**Tprg1l Tumor protein p63-regulated gene 1-like protein in Mus musculus [Q9DBS2]**

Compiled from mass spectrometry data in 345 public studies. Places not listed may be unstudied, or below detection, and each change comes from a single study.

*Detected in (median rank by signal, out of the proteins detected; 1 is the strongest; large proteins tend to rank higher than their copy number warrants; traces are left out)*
• spinal cord stem cell cultures: rank 710 of 7700 (1 study)
• cortex: rank 1100 of 4200 (3 studies, 850 to 1300)
• hypothalamus: rank 1000 of 3900 (9 studies, middle half 910 to 1100)
• hippocampus: rank 1100 of 4200 (43 studies, middle half 860 to 1600)
• medial prefrontal cortex: rank 890 of 2400 (1 study)
• nucleus pulposus: rank 1200 of 4300 (1 study)
• thalamus: rank 1700 of 8800 (1 study)
• blood myeloid cells: rank 1500 of 6000 (1 study)
• spinal cord: rank 1100 of 3500 (3 studies, 720 to 2000)
• striatum: rank 1500 of 5700 (7 studies, 1000 to 3200)
• brain: rank 1500 of 5300 (40 studies, middle half 1000 to 1800)
• γδT17 cells: rank 1600 of 6100 (1 study)
• corpus callosum: rank 1500 of 5100 (2 studies, 1200 to 1800)
• thoracic aorta: rank 1900 of 7900 (1 study)
• hippocampal CA pyramidal cell layer: rank 1400 of 3800 (1 study)
• nucleus accumbens: rank 880 of 1500 (3 studies, 490 to 940)
• ventral tegmental area: rank 1300 of 3200 (1 study)
• Purkinje cells: rank 1200 of 2600 (1 study)
• frontal cortex: rank 1700 of 5400 (2 studies, 1300 to 2200)
• peritoneal macrophages: rank 2000 of 6800 (1 study)
• cerebral cortex: rank 1800 of 5000 (13 studies, middle half 1400 to 2000)
• brainstem: rank 1800 of 5000 (2 studies, 1200 to 2300)
• lung neutrophils: rank 1600 of 4200 (1 study)
• primary neurons: rank 2400 of 9200 (1 study)
• kidney glomerulus: rank 2400 of 8800 (1 study)
• hippocampal neurons: rank 2200 of 7300 (2 studies, 1800 to 2500)
• forebrain: rank 2200 of 7600 (1 study)
• prefrontal cortex: rank 1900 of 5600 (4 studies, 760 to 2300)
• peripheral nerve: rank 1400 of 2900 (1 study)
• cultured hippocampal neurons: rank 1800 of 4400 (1 study)
• C2C12 myotubes: rank 1900 of 5300 (2 studies, 1400 to 2500)
• mixed forebrain culture: rank 1600 of 3300 (1 study)
• mast cells: rank 2300 of 6600 (1 study)
• cerebellum: rank 2100 of 5700 (8 studies, middle half 1800 to 2400)
• late 2-cell embryo: rank 2000 of 5200 (2 studies, 1800 to 2300)
• round spermatids: rank 2300 of 6100 (2 studies, 1900 to 2700)
• liver endothelial cells: rank 1900 of 4100 (1 study)
• cerebral microvessels: rank 1400 of 2300 (1 study)
• activated CD4+ T cells: rank 2100 of 4800 (1 study)
• rectus femoris muscle: rank 1600 of 2700 (1 study)
• late 1-cell embryo: rank 2200 of 5200 (2 studies, 2100 to 2300)
• superior mesenteric artery: rank 1600 of 2400 (1 study)
• ovary: rank 2600 of 6900 (2 studies, 2200 to 3100)
• spleen T cells: rank 1800 of 3300 (1 study)
• tendon: rank 1900 of 3600 (1 study)
• bone marrow neutrophils: rank 2100 of 4100 (2 studies, 1600 to 2500)
• neural retina: rank 2500 of 6200 (2 studies, 2200 to 2800)
• sciatic nerve: rank 2400 of 5500 (6 studies, 1700 to 3200)
• spinal cord macrophages: rank 3000 of 8400 (1 study)
• cortico-hippocampal neurons: rank 2000 of 3800 (1 study)
• activated B cells: rank 3000 of 7800 (2 studies, 2600 to 3300)
• mesangial cells: rank 2000 of 3500 (1 study)
• MII oocytes: rank 2500 of 5200 (2 studies, 2400 to 2600)
• glomerular endothelial cells: rank 2200 of 4000 (1 study)
• microglia: rank 2900 of 6700 (6 studies, 2000 to 4000)
• right atrium: rank 2600 of 5500 (2 studies, 2400 to 2800)
• dentate gyrus granule cell layer: rank 2200 of 3700 (1 study)
• left atrium: rank 2600 of 5300 (2 studies, 2500 to 2800)
• naive CD4+ T cells: rank 2200 of 3800 (1 study)
• lung: rank 3000 of 6800 (10 studies, middle half 2600 to 3300)
• hippocampal graft (Homo sapiens with Mus musculus): rank 3200 of 7600 (1 study)
• retina: rank 2900 of 6100 (5 studies, 2000 to 4900)
• spleen: rank 3300 of 8100 (7 studies, 3100 to 4700)
• oocytes: rank 2200 of 3700 (3 studies, 1600 to 3800)
• cardiomyocytes: rank 2800 of 5800 (2 studies, 2600 to 3000)
• circle of Willis: rank 2400 of 4000 (1 study)
• glomeruli: rank 3700 of 9700 (1 study)
• liver sinusoidal endothelial cells: rank 3000 of 6500 (1 study)
• skeletal muscle: rank 3100 of 6600 (2 studies, 3000 to 3100)
• RAW264.7 cells: rank 2400 of 4000 (2 studies, 1800 to 3000)
• skin fibroblasts: rank 2800 of 5400 (1 study)
• thymus: rank 3400 of 7900 (2 studies, 3100 to 3700)
• heart: rank 2700 of 4900 (12 studies, middle half 2500 to 3200)
• testis: rank 3400 of 7800 (4 studies, 3300 to 5000)
• soleus muscle: rank 2700 of 4900 (4 studies, 1600 to 3300)
• B cells: rank 3200 of 6800 (2 studies, 2500 to 3900)
• splenic red pulp macrophages: rank 3100 of 6400 (1 study)
• paw skin: rank 3200 of 6900 (2 studies, 2900 to 3500)
• colon epithelial cells: rank 2700 of 4700 (1 study)
• granulosa cells: rank 2200 of 3200 (1 study)
• muscle-tendon junction: rank 2300 of 3400 (1 study)
• GT1-7 cells: rank 2400 of 3700 (1 study)
• cortical neurons: rank 3200 of 6500 (4 studies, 2800 to 6000)
• heart left ventricle: rank 2700 of 4700 (2 studies, 2600 to 2800)
• small cell lung cancer cells: rank 3000 of 5700 (1 study)
• C2C12 cells: rank 3400 of 7200 (1 study)
• cultured microglia: rank 3400 of 7000 (1 study)
• dorsal root ganglion: rank 3600 of 7900 (3 studies, 3000 to 4100)
• back skin: rank 2400 of 3600 (1 study)
• glomerulus: rank 3300 of 6300 (3 studies, 1600 to 4000)
• CD4+ T cells: rank 3400 of 6600 (6 studies, 2000 to 5300)
• spleen B cells: rank 3200 of 5900 (2 studies, 2900 to 3600)
• right ventricle: rank 2900 of 4900 (2 studies, 2600 to 3200)
• visceral adipose tissue: rank 4000 of 8700 (1 study)
• left ventricle: rank 3000 of 4900 (3 studies, 2900 to 3400)
• pancreas: rank 3800 of 7400 (2 studies, 3600 to 3900)
• calvarial osteoblasts: rank 3000 of 4800 (1 study)
• marginal zone B cells: rank 3100 of 4900 (1 study)
• splenic marginal zone B cells: rank 3100 of 4900 (1 study)
• kidney tubules: rank 3500 of 6600 (1 study)
• lung fibroblasts: rank 3700 of 7100 (1 study)
• adipose tissue: rank 3600 of 6500 (1 study)
• hepatocytes: rank 3600 of 6600 (3 studies, 1100 to 4400)
• brown adipose tissue: rank 3800 of 7000 (2 studies, 3200 to 4300)
• naive CD8+ T cells: rank 2900 of 4300 (1 study)
• preosteoclasts: rank 3300 of 5600 (1 study)
• pericytes: rank 3200 of 5000 (1 study)
• kidney: rank 3700 of 6600 (10 studies, middle half 3000 to 3800)
• brain endothelial cells: rank 3400 of 5500 (1 study)
• subcutaneous adipose tissue: rank 4300 of 8700 (1 study)
• liver-recruited macrophages: rank 3100 of 4600 (1 study)
• podocytes: rank 3400 of 5500 (2 studies, 2100 to 4800)
• epididymal white adipose tissue: rank 3700 of 6100 (2 studies, 3200 to 4200)
• embryonic stem cells: rank 3900 of 6800 (5 studies, 2700 to 4800)
• bone marrow-derived macrophages: rank 3900 of 6400 (4 studies, 3000 to 4700)
• gonadal white adipocytes: rank 4200 of 7600 (1 study)
• Ba/F3 cells: rank 3400 of 4900 (1 study)
• activated splenocytes: rank 3400 of 5000 (1 study)
• stomach: rank 4200 of 7700 (3 studies, 4100 to 4700)
• BV-2 cells: rank 4400 of 8100 (1 study)
• diaphragm: rank 3800 of 6100 (1 study)
• forearm bone: rank 4000 of 6400 (1 study)
• intestine: rank 4500 of 8000 (1 study)
• mIMCD3 cells: rank 3700 of 5400 (1 study)
• liver: rank 4100 of 6500 (20 studies, middle half 3400 to 4500)
• subcutaneous white adipose tissue: rank 4200 of 7100 (2 studies, 3900 to 4500)
• embryonic fibroblasts: rank 4200 of 6900 (9 studies, middle half 3400 to 4700)
• CD8+ T cells: rank 4200 of 6900 (8 studies, middle half 3800 to 4400)
• pancreatic islets: rank 4700 of 8500 (2 studies, 4300 to 5100)
• MIN6 cells: rank 4700 of 8300 (1 study)
• cytotoxic T cells: rank 4200 of 6800 (3 studies, 3500 to 4500)
• AML cells: rank 3900 of 5600 (1 study)
• hepatoma cells: rank 4800 of 8600 (1 study)
• spermatogonia: rank 4400 of 7300 (1 study)
• gonadal adipose tissue: rank 4200 of 6400 (1 study)
• pelvis: rank 4100 of 6100 (1 study)
• colon: rank 4900 of 8800 (3 studies, 3300 to 5100)
• primary myoblasts: rank 4100 of 6000 (1 study)
• somites: rank 4800 of 7800 (1 study)
• MutuDC cells: rank 4300 of 6400 (1 study)
• T cells: rank 4400 of 6500 (2 studies, 4000 to 4800)
• Neuro-2a cells: rank 4700 of 7200 (2 studies, 4400 to 5100)
• large intestine: rank 4800 of 7300 (1 study)
• IMG microglial cells: rank 5100 of 7700 (2 studies, 4900 to 5200)
• posterior presomitic mesoderm: rank 5000 of 7400 (1 study)
• fibroblasts: rank 5200 of 7900 (1 study)
• anterior presomitic mesoderm: rank 5200 of 7500 (1 study)
• blood progenitor cells: rank 5600 of 8300 (1 study)

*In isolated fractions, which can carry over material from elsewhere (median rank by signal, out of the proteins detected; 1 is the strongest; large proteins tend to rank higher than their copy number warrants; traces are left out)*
• brain, extracellular vesicles: rank 290 of 3700 (1 study)
• cortical neuron neurites, neurites: rank 620 of 4500 (1 study)
• striatum synaptosomes, synaptosomes: rank 580 of 2500 (1 study)
• brain and spinal cord, myelin: rank 840 of 4400 (1 study)
• hippocampus, cytosol: rank 1200 of 7800 (1 study)
• synaptosomes: rank 740 of 3000 (1 study)
• hippocampus, synaptosomes: rank 1000 of 5000 (3 studies, 920 to 1300)
• brain, synaptoneurosomes: rank 950 of 4300 (1 study)
• cortical neuron soma, soma: rank 1100 of 5800 (1 study)
• cerebral cortex, synaptosomes: rank 1200 of 6400 (2 studies, 1100 to 1400)
• brain microvessels, microvascular fragments: rank 1700 of 9100 (1 study)
• striatum, synaptosomes: rank 1800 of 7800 (1 study)
• cerebral cortex, cytosol: rank 1800 of 8200 (1 study)
• liver, cytoplasm: rank 1700 of 6600 (1 study)
• cerebral cortex, synaptoneurosomes: rank 2100 of 8600 (1 study)

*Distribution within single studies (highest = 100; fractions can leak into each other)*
• 8-cell embryo 100, 4-cell embryo 92, late 1-cell embryo 73, late 2-cell embryo 71, down to blastocyst 48
• brain 100, kidney 26, liver 24
• brain 100, lung 27, subcutaneous white adipose tissue 23, gonadal adipose tissue 20, down to kidney 16
• dorsal spinal cord 100, sciatic nerve 38, dorsal root ganglion 33, paw skin 32
• septum 100, tectum 71, striatum 71, hippocampus 59, down to olfactory bulb 46

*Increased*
• mouse Ba/F3 cells expressing FLT3-ITD with the insertion in the juxtamembrane domain; quizartinib (24 h) vs untreated: 1.7x (n=4)
• mouse embryonic fibroblasts and early iPSC colonies during reprogramming with Yamanaka factors; CYLD-deficient vs wild-type, day 3 of reprogramming: 1.5x (n=3)
• cultured early preimplantation embryos of mice; untreated culture for 12 h vs 0 h: 2.7x (n=2)
• epididymal visceral white adipose tissue of mice; 8 weeks high-fat diet vs 8 weeks regular chow: 4.6x (n=5)
• cultured mouse keratinocytes co-cultured with dermal fibroblasts; Foxn1 overexpression vs GFP control, both in normoxia: 1.7x
• liver of mice; CDAHFD vs regular chow: 1.5x (n=6)
• oocytes isolated from mouse ovaries; postnatal day 5 vs day 2: 1.9x (n=6)
• oocytes isolated from mouse ovaries; postnatal day 15 vs day 10: 2.7x (n=6)
• pancreatic islets of female mice; beta-cell Vps41 knockout vs floxed control: 3.3x (n=3)
• sorted male germ cells from mouse testis; round spermatids vs late diplotene spermatocytes: 2.1x (n=3)
• sorted male germ cells from mouse testis; zygotene vs leptotene spermatocytes: 2.2x (n=3)
• sorted male germ cells from mouse testis; early pachytene vs zygotene spermatocytes: 1.7x (n=3)
• sorted male germ cells from mouse testis; early diplotene vs late pachytene spermatocytes: 2.1x (n=3)
• splenic B cells from adult C57BL/6J mice; fluvastatin pre-treatment vs none, both LPS + IL-4 in cholesterol-free medium: 1.6x (n=4)

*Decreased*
• primary B cells from mouse lymph nodes, activated in culture; LPS + IL-4 stimulation vs naive: 1.6x (n=3)
• B cells purified from lymph nodes of adult C57BL/6 mice; anti-CD40 + IL-4 (40 h) vs naive: 1.8x (n=3)
• B cells purified from lymph nodes of adult C57BL/6 mice; anti-IgM (40 h) vs naive: 1.5x (n=3)
• B cells purified from lymph nodes of adult C57BL/6 mice; anti-IgM + anti-CD40 (40 h) vs naive: 2.1x (n=3)
• B cells purified from lymph nodes of adult C57BL/6 mice; anti-IgM + anti-CD40 + IL-4 (40 h) vs naive: 2.3x (n=3)
• B cells purified from lymph nodes of adult C57BL/6 mice; anti-IgM + IL-4 (40 h) vs naive: 2.3x (n=3)
• CD8+ T cells from wild-type mice; CD3/CD28 stimulation for 48 h vs not stimulated, Foxk1 knockout: 2.2x (n=4)
• EpCAM+ colonic epithelial cells sorted from distal colon of C57BL/6 mice; wild-type C. rodentium-attached cells (6 dpi) vs uninfected: 1.6x (n=3)
• EpCAM+ colonic epithelial cells sorted from distal colon of C57BL/6 mice; CRM12 C. rodentium-attached cells (6 dpi) vs uninfected: 1.5x (n=3)
• mouse macrophages in culture; Neisseria OMVs (50 µg/mL, 24 h) vs PBS: 2x (n=3)
• superior mesenteric artery of 14-week-old mice; smooth muscle-specific LRP1 knockout vs wild type: 1.6x (n=4)

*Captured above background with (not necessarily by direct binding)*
• streptavidin pull-downs of APEX2-biotinylated proteins from the striatum of adult mice with Anxa1-Cre-targeted dopamine axons; Anxa1-Cre APEX2 pull-down vs Cre-negative control, Lrrk2 G2019S vehicle: 8x (n=3)

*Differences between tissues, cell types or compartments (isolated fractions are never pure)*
• Mus musculus; brain capillary fraction vs whole brain lysate: 1.5x lower (n=4)
• Mus musculus; isolated brain endothelial cells vs full brain tissue: 9.4x lower (n=4)
• Mus musculus; dentate gyrus granule cells vs CA pyramidal cells: 2.3x lower (n=2)
• Mus musculus; dorsal spinal cord vs dorsal root ganglia: 3x higher (n=6)
• Mus musculus; kidney vs brain: 3.8x lower (n=2)
• Mus musculus; liver vs brain: 4.2x lower (n=2)
• Mus musculus nuclear extract; lung vs liver, ZT7: 3.2x higher (n=3)
• Mus musculus nuclear extract; lung vs liver, ZT10: 3x higher (n=3)
• heart tissue of mice; right atrium vs right ventricle: 1.7x higher (n=3)

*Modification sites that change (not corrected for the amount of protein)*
• T34 phosphorylation (Q9DBS2): brain (anterior left hemisphere) of mice; P301S (PS19) tauopathy model vs wild type: 2.5x higher (n=4)
• Y57 phosphotyrosine (Q9DBS2): mouse NMuMG mammary epithelial cells stably expressing the indicated construct; Fgfr2 lacking exon 18 vs full-length Fgfr2: quantified only in Fgfr2-dE18 (n=3)